== Flavobacterium johnsoniae atpA (ATP synthase subunit alpha) [A5FL34] ==

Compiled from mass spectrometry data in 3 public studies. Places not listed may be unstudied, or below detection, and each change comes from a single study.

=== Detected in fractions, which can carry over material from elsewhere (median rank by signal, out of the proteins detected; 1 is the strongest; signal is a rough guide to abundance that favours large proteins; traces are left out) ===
cultured cells, membranes: rank 18 of 1700 (2 studies, 14 to 23)
cultured cells, soluble fraction: rank 110 of 2400 (1 study)
cultured cells, culture medium: rank 200 of 1200 (1 study)
cultured cells, outer membrane: rank 320 of 1800 (1 study)